## HNRNPC (Heterogeneous nuclear ribonucleoproteins C1/C2) in Homo sapiens (entries 1 to 269 of 1349)

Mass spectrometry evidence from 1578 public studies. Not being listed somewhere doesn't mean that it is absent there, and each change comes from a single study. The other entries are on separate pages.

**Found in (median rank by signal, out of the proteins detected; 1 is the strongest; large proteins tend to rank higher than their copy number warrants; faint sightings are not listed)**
  OV231 cells [#6 of 7200 (1 study)]
  PEO1 cells [#7 of 6300 (1 study)]
  Flp-In T-REx 293 cells [#9 of 8300 (1 study)]
  aortic smooth muscle cells [#8 of 5300 (1 study)]
  mammary xenograft tumor (Homo sapiens with Mus musculus) [#10 of 8100 (1 study)]
  medulloblastoma tumor [#13 of 8300 (1 study)]
  H460 cells [#15 of 4800 (2 studies, 12 to 18)]
  trophectoderm-like cells [#23 of 8600 (1 study)]
  EGI-1 cells [#21 of 5800 (1 study)]
  1321N1 cells [#29 of 11000 (1 study)]
  CD8+ CAR-T cells [#24 of 6400 (1 study)]
  iPSC-derived endothelial cells [#25 of 6700 (1 study)]
  HD-MB03 cells [#20 of 4300 (2 studies, 15 to 26)]
  D283 Med cells [#33 of 9600 (1 study)]
  embryo [#12 of 1200 (1 study)]
  N/TERT-1 keratinocytes [#29 of 6900 (1 study)]
  HSC-6 cells [#20 of 3200 (1 study)]
  MD55A3 cells [#31 of 7700 (1 study)]
  CD4+CCR6+ T cells [#25 of 5000 (1 study)]
  LS180 cells [#37 of 11000 (1 study)]
  dentate gyrus [#25 of 4900 (1 study)]
  proximal tubular epithelial cells [#29 of 6400 (1 study)]
  Merkel cell carcinoma xenograft tumor (Homo sapiens with Mus musculus) [#39 of 11000 (1 study)]
  T-ALL cells [#26 of 4800 (2 studies, 8 to 45)]
  Flp-In 293 cells [#34 of 7700 (1 study)]
  KM12 cells [#29 of 5500 (2 studies, 9 to 49)]
  prostate cancer cells [#33 of 7100 (3 studies, 3 to 73)]
  iPSC-derived dopaminergic neurons [#37 of 8800 (1 study)]
  OVCAR-3 cells [#34 of 7300 (3 studies, 12 to 88)]
  MUTZ-3 cells [#26 of 4200 (1 study)]
  A2780 cells [#32 of 6100 (4 studies, 8 to 35)]
  MEL202 R625G-DEG cells [#36 of 7900 (1 study)]
  HEL cells [#30 of 5500 (1 study)]
  iPSC-derived cardiomyocyte differentiation culture [#28 of 4400 (1 study)]
  hCMEC/D3 cells [#32 of 5500 (2 studies, 22 to 42)]
  HK-2 cells [#30 of 4600 (2 studies, 13 to 46)]
  kidney organoids [#27 of 3800 (2 studies, 11 to 43)]
  stem cell-derived cerebral organoids [#33 of 5600 (1 study)]
  brainstem organoids [#25 of 3000 (1 study)]
  iPSC-derived cardiac cells [#38 of 6800 (1 study)]
  LP-1 cells [#43 of 8100 (1 study)]
  SW1990 cells [#40 of 7000 (1 study)]
  HEK293 Flp-In cells [#44 of 8400 (1 study)]
  iPSC-derived podocytes [#28 of 3400 (1 study)]
  H1944 cells [#25 of 2700 (1 study)]
  HAP1 cells [#41 of 7100 (11 studies, middle half 25 to 79)]
  H9 embryonic stem cells [#33 of 4600 (1 study)]
  QBI-293 cells [#41 of 7000 (1 study)]
  NCI-H23 cells [#36 of 5400 (2 studies, 28 to 45)]
  Huh7 cells (Homo sapiens with SARS coronavirus) [#40 of 6500 (1 study)]
  NALM-6 cells [#45 of 8100 (1 study)]
  BE(2)-C cells [#38 of 5400 (2 studies, 21 to 55)]
  iPSC-derived midbrain progenitor cells [#43 of 6700 (1 study)]
  Panc 10.05 cells [#39 of 5500 (1 study)]
  RD cells [#46 of 7700 (2 studies, 35 to 58)]
  T-REx-293 cells [#44 of 7100 (2 studies, 20 to 69)]
  JJN-3 cells [#49 of 8400 (1 study)]
  astrocytes (Homo sapiens with Human immunodeficiency virus 1 with Severe acute respiratory syndrome coronavirus 2) [#40 of 5600 (1 study)]
  NT2 cells [#42 of 6100 (2 studies, 33 to 52)]
  metastatic pancreatic ductal adenocarcinoma tumor [#46 of 7000 (1 study)]
  CuFi-5 cells [#34 of 3700 (1 study)]
  MEG-01 cells [#48 of 7300 (2 studies, 28 to 69)]
  medulloblastoma [#50 of 7700 (2 studies, 13 to 88)]
  JHOC-5 cells [#48 of 6900 (2 studies, 28 to 68)]
  RCC4 cells [#47 of 6300 (1 study)]
  1411H cells [#27 of 2100 (1 study)]
  glioma stem cells [#50 of 7000 (3 studies, 24 to 1300)]
  SCC-25 cells [#34 of 3300 (1 study)]
  maternal-fetal contact region [#21 of 1200 (1 study)]
  VL-17A cells [#48 of 6100 (1 study)]
  neural progenitor cells [#39 of 4000 (6 studies, 15 to 180)]
  CD34+ hematopoietic stem/progenitor cells [#52 of 7000 (1 study)]
  induced pluripotent stem cells [#53 of 7200 (19 studies, middle half 30 to 98)]
  SEM cells [#57 of 8100 (1 study)]
  MDA-MB-435 cells [#29 of 2000 (1 study)]
  CHME3 cells [#40 of 3800 (1 study)]
  EA.hy926 cells [#58 of 7900 (2 studies, 28 to 88)]
  ChiPS4 cells [#41 of 3900 (1 study)]
  astrocytes (Homo sapiens with Severe acute respiratory syndrome coronavirus 2) [#50 of 5600 (1 study)]
  Ramos cells [#45 of 4500 (5 studies, 25 to 260)]
  H1975 cells [#37 of 3000 (1 study)]
  RH36 cells [#44 of 4300 (1 study)]
  PSN1 cells [#64 of 8900 (1 study)]
  choroid plexus organoids [#54 of 6300 (1 study)]
  iPSC-derived neural cells [#62 of 8300 (1 study)]
  OV81.2 cells [#58 of 7200 (1 study)]
  K562 cells [#53 of 5900 (23 studies, middle half 35 to 160)]
  colon cancer cells [#54 of 6100 (1 study)]
  IGROV1 cells [#50 of 5200 (1 study)]
  SeAx cells [#41 of 3500 (1 study)]
  HEK293 cells [#54 of 6000 (45 studies, middle half 38 to 130)]
  LGG275 astrocytoma cells [#51 of 5300 (1 study)]
  SW1463 cells [#65 of 8600 (1 study)]
  intermediate monocytes [#45 of 4100 (1 study)]
  AGS cells [#51 of 5300 (3 studies, 20 to 62)]
  cerebral organoids [#54 of 5700 (8 studies, middle half 36 to 88)]
  LM2 cells [#62 of 7400 (1 study)]
  diffuse intrinsic pontine glioma cells [#37 of 2600 (1 study)]
  Ewing sarcoma cells [#62 of 7300 (1 study)]
  naive B cells [#42 of 3300 (2 studies, 27 to 58)]
  OPM-2 cells [#67 of 8100 (1 study)]
  CD4+ T cells [#54 of 5200 (4 studies, 20 to 94)]
  iPSC-derived neurons [#62 of 6800 (6 studies, 16 to 170)]
  Ewing sarcoma xenograft tumors (Homo sapiens with Mus musculus) [#56 of 5600 (1 study)]
  H1299 cells [#64 of 7300 (3 studies, 44 to 1000)]
  KG-1a cells [#58 of 6000 (1 study)]
  JeKo-1 cells [#56 of 5500 (1 study)]
  HMC3 cells [#68 of 8100 (2 studies, 68 to 69)]
  ES-2 cells [#53 of 4800 (1 study)]
  LNCaP AI cells [#63 of 6700 (1 study)]
  skin tumor [#46 of 3500 (2 studies, 43 to 48)]
  pluripotent stem cells [#58 of 5600 (1 study)]
  Expi293F cells [#45 of 3400 (1 study)]
  Huh7 cells [#62 of 6500 (14 studies, middle half 34 to 93)]
  Huh7 cells (Homo sapiens with MERS coronavirus) [#64 of 6900 (1 study)]
  U937 cells [#59 of 5800 (5 studies, 49 to 73)]
  PLB-985 cells [#60 of 5900 (1 study)]
  MV4-11 cells [#64 of 6700 (5 studies, 24 to 120)]
  T cells [#48 of 3700 (7 studies, 33 to 480)]
  peripheral blood leukemia cells [#59 of 5600 (3 studies, 58 to 69)]
  ERα-CALUX cells [#54 of 4700 (1 study)]
  HPB-ALL cells [#45 of 3200 (1 study)]
  iPSC-derived retinal pigment epithelium [#69 of 7600 (1 study)]
  EOL-1 cells [#61 of 5900 (1 study)]
  low-grade serous ovarian carcinoma cell lines [#59 of 5500 (1 study)]
  embryonic stem cells [#68 of 7100 (6 studies, 14 to 430)]
  LPS141 cells [#66 of 6600 (1 study)]
  SK-N-BE(2) cells (Homo sapiens with Human alphaherpesvirus 3) [#61 of 5600 (1 study)]
  T2 cells [#56 of 4700 (1 study)]
  UT-7 cells [#63 of 5900 (1 study)]
  JSQ-3 cells [#47 of 3300 (1 study)]
  HSMM-C3 cells [#53 of 4100 (1 study)]
  HepG2 cells [#64 of 6000 (20 studies, middle half 39 to 99)]
  skeletal muscle organoids [#25 of 920 (1 study)]
  SH-SY5Y cells [#71 of 7300 (14 studies, middle half 45 to 140)]
  SET-2 cells [#64 of 5900 (1 study)]
  SD-1 cells [#64 of 5700 (1 study)]
  SIG-M5 cells [#65 of 5800 (1 study)]
  colorectal adenoma [#62 of 5200 (2 studies, 60 to 63)]
  MelJuSo cells [#61 of 5000 (2 studies, 32 to 90)]
  MOLM-13 cells [#66 of 5800 (3 studies, 31 to 95)]
  SK-N-SH cells [#50 of 3300 (1 study)]
  ovarian clear cell carcinoma cells [#68 of 6100 (1 study)]
  RMG-1 cells [#44 of 2500 (1 study)]
  peripheral blood AML blasts [#65 of 5500 (1 study)]
  KBM-7 cells [#76 of 7500 (1 study)]
  HEL92.1.7 cells [#67 of 5800 (1 study)]
  ML-2 cells [#67 of 5800 (1 study)]
  RD cells (Homo sapiens with Enterovirus A71) [#45 of 2600 (1 study)]
  OCI-AML3 cells [#63 of 5100 (2 studies, 58 to 68)]
  KG-1 cells [#69 of 6000 (1 study)]
  gastric cancer cell lines [#77 of 7500 (1 study)]
  DAOY cells [#68 of 5900 (2 studies, 36 to 100)]
  HaCaT cells (Homo sapiens with Human alphaherpesvirus 1) [#68 of 5800 (1 study)]
  DU145 cells [#70 of 6200 (2 studies, 59 to 82)]
  BEAS-2B cells [#45 of 2500 (3 studies, 41 to 240)]
  22Rv1 cells [#64 of 5000 (8 studies, middle half 50 to 190)]
  THP-1 cells [#61 of 4400 (17 studies, middle half 39 to 96)]
  HEK293T cells [#63 of 4700 (48 studies, middle half 38 to 130)]
  293T cells (Homo sapiens with Severe acute respiratory syndrome coronavirus 2) [#80 of 7600 (1 study)]
  Burkitt lymphoma tumor [#64 of 4900 (1 study)]
  pancreatic cancer cells [#73 of 6300 (3 studies, 18 to 380)]
  SUP-T1 cells [#48 of 2700 (2 studies, 44 to 52)]
  CaOV3 cells [#66 of 5000 (1 study)]
  RS4;11 cells [#71 of 5800 (1 study)]
  iPSC-derived astrocytes (Homo sapiens with JC polyomavirus) [#81 of 7600 (1 study)]
  NB4 cells [#72 of 6000 (1 study)]
  mobilized peripheral blood CD34+ cells [#85 of 8300 (1 study)]
  MDA-MB-468 cells [#70 of 5600 (5 studies, 59 to 210)]
  chronic lymphocytic leukemia cells [#58 of 3800 (3 studies, 19 to 240)]
  IMR-32 cells [#53 of 3200 (1 study)]
  KARPAS-45 cells [#55 of 3400 (1 study)]
  prostate cancer organoids [#80 of 7100 (1 study)]
  jejunal enteroids [#78 of 6700 (1 study)]
  MIA PaCa-2 cells [#68 of 5100 (13 studies, middle half 48 to 79)]
  endometrial organoids [#31 of 1100 (1 study)]
  SK-N-SH cells (Homo sapiens with Japanese encephalitis virus) [#54 of 3200 (1 study)]
  adipose-derived stem cells [#53 of 3100 (1 study)]
  iPSC-derived astrocytes [#79 of 6800 (3 studies, 56 to 120)]
  glioblastoma stem cells [#52 of 2900 (2 studies, 25 to 79)]
  hematopoietic stem cells [#57 of 3500 (1 study)]
  ME-1 cells [#74 of 5800 (1 study)]
  SK-MEL-28 cells [#82 of 7000 (2 studies, 71 to 92)]
  A375 cells [#76 of 5900 (14 studies, middle half 51 to 100)]
  NCI-H929 cells [#91 of 8500 (1 study)]
  OECM-1 cells [#81 of 6700 (1 study)]
  pericytes [#80 of 6500 (1 study)]
  ALL-SIL cells [#57 of 3300 (1 study)]
  H441 cells [#87 of 7600 (3 studies, 18 to 90)]
  induced neurons [#77 of 5900 (5 studies, 38 to 130)]
  LOUCY cells [#61 of 3600 (1 study)]
  CCRF-CEM cells [#61 of 3600 (1 study)]
  VCaP cells [#80 of 6300 (2 studies, 68 to 93)]
  OMM2.5 cells [#59 of 3400 (1 study)]
  neuroblastoma cells [#63 of 3800 (1 study)]
  AML cells [#78 of 5800 (4 studies, 16 to 110)]
  NIH:OVCAR-3 cells [#72 of 4900 (1 study)]
  HT-1080 cells [#73 of 5000 (5 studies, 36 to 4900)]
  A549-ACE2 cells [#78 of 5700 (3 studies, 66 to 260)]
  peripheral blood leukocytes [#66 of 4100 (1 study)]
  brain organoids (Homo sapiens with Oropouche virus) [#75 of 5200 (1 study)]
  HSB-2 cells [#60 of 3300 (1 study)]
  differentiated neurons [#59 of 3200 (1 study)]
  OCI-AML5 cells [#80 of 5900 (1 study)]
  SW620 cells [#74 of 5000 (6 studies, 29 to 340)]
  naive T cells [#77 of 5400 (1 study)]
  endothelial colony forming cells [#96 of 8300 (1 study)]
  TIG-3 cells [#86 of 6700 (1 study)]
  BT-474 cells [#80 of 5800 (4 studies, 59 to 220)]
  293T cells [#92 of 7600 (1 study)]
  Calu-3 cells [#92 of 7400 (2 studies, 60 to 120)]
  MM6 cells [#82 of 5900 (1 study)]
  pericytes (Homo sapiens with Severe acute respiratory syndrome coronavirus 2) [#86 of 6500 (1 study)]
  thymus [#60 of 3100 (1 study)]
  induced hepatocytes [#83 of 5900 (1 study)]
  MOLT-4 cells [#81 of 5600 (2 studies, 38 to 120)]
  Mono-Mac-6 cells [#84 of 6000 (1 study)]
  fibroblasts (Homo sapiens with Human betaherpesvirus 5) [#90 of 6900 (1 study)]
  CHLA-266 cells [#57 of 2700 (1 study)]
  P12-ICHIKAWA cells [#63 of 3300 (1 study)]
  HMy2.C1R cells [#96 of 7700 (1 study)]
  umbilical vein endothelial cells [#80 of 5400 (5 studies, 31 to 160)]
  SK-N-SH cells (Homo sapiens with West Nile virus) [#62 of 3200 (1 study)]
  MDA-MB-231-LM2 cells [#82 of 5600 (1 study)]
  rectal cancer [#70 of 4000 (1 study)]
  neuroepithelial stem cells [#63 of 3200 (1 study)]
  PL-21 cells [#84 of 5700 (1 study)]
  limbal epithelial stem cells [#71 of 4100 (1 study)]
  tumor pericytes [#83 of 5600 (1 study)]
  LS174T cells [#76 of 4700 (2 studies, 47 to 110)]
  AMO-1 cells [#70 of 3900 (2 studies, 60 to 81)]
  SKM-1 cells [#87 of 6000 (1 study)]
  ARPE-19 cells [#92 of 6600 (2 studies, 91 to 94)]
  lung airway cells [#44 of 1500 (1 study)]
  HEK293T cells (Homo sapiens with Severe acute respiratory syndrome coronavirus 2) [#83 of 5200 (1 study)]
  Huh7 cells (Homo sapiens with Severe acute respiratory syndrome coronavirus 2) [#88 of 5900 (2 studies, 84 to 92)]
  Huh7 cells (Homo sapiens with Dengue virus) [#49 of 1800 (1 study)]
  AML blasts [#82 of 5000 (1 study)]
  MOLT-16 cells [#67 of 3400 (1 study)]
  osteosarcoma cells [#98 of 7100 (1 study)]
  dermal microvascular endothelial cells [#96 of 6700 (2 studies, 28 to 160)]
  small airway [#60 of 2600 (1 study)]
  tumor [#94 of 6200 (1 study)]
  HCT116 cells [#88 of 5400 (31 studies, middle half 65 to 120)]
  A549-ACE2 cells (Homo sapiens with Severe acute respiratory syndrome coronavirus 2) [#90 of 5700 (3 studies, 78 to 240)]
  PANC-1 cells [#74 of 3800 (10 studies, middle half 54 to 110)]
  SK-MEL-2 cells [#98 of 6600 (1 study)]
  SK-BR-3 cells [#91 of 5600 (3 studies, 33 to 100)]
  leukemic stem/progenitor cells [#110 of 7800 (1 study)]
  A375R cells [#92 of 5600 (1 study)]
  WaGa cells (Homo sapiens with Merkel cell polyomavirus) [#77 of 4000 (1 study)]
  ovarian tumor [#100 of 7300 (3 studies, 73 to 150)]
  SK-N-SH cells (Homo sapiens with Severe acute respiratory syndrome coronavirus 2) [#84 of 4600 (1 study)]
  RKO cells [#92 of 5600 (8 studies, middle half 74 to 160)]
  mature monocyte-derived dendritic cells (Homo sapiens with human herpesvirus 2) [#77 of 3800 (1 study)]
  U1 cells (Homo sapiens with Human immunodeficiency virus 1) [#100 of 6400 (1 study)]
  MKL-1 cells (Homo sapiens with Merkel cell polyomavirus) [#78 of 3900 (1 study)]
  SK-OV-3 cells [#87 of 4800 (3 studies, 86 to 100)]
  GSC456 glioblastoma stem cells [#100 of 7000 (1 study)]
  AC16 cells (Homo sapiens with Severe acute respiratory syndrome coronavirus 2) [#83 of 4400 (1 study)]
  midbrain organoids [#84 of 4400 (2 studies, 56 to 110)]
  PL45 cells [#63 of 2500 (1 study)]
  brain endothelial cells [#120 of 8500 (1 study)]
  OCI-AML2 cells [#99 of 6100 (1 study)]
  MCF7 cells [#86 of 4600 (32 studies, middle half 62 to 170)]
  NCI-H2030 cells [#96 of 5600 (2 studies, 63 to 130)]
  HBLAK cells [#63 of 2400 (1 study)]
  SK-N-BE(2)-C cells [#88 of 4700 (1 study)]
  H1792 cells [#69 of 2900 (1 study)]